## Mus musculus Cdh19 – Cadherin 19, type 2

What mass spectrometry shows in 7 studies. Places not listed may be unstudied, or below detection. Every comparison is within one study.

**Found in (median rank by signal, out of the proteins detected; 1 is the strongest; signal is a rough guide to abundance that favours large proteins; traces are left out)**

* forearm bone | no. 960 of 6400 (1 study)
* calvaria | no. 850 of 4600 (1 study)
* pelvis | no. 1100 of 6100 (1 study)
* femur | no. 1200 of 6200 (1 study)
* B16 cells | no. 2600 of 5600 (1 study)
* dentate gyrus | no. 2500 of 4700 (1 study)
* brain | no. 4300 of 8200 (2 studies, 1300 to 7200)
* stomach | no. 4700 of 7700 (1 study)
* thalamus | no. 5500 of 8800 (1 study)

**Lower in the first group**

* brown adipose tissue of adult mice | germline Ucp1 knockout vs wild type | 1.4× (n=8)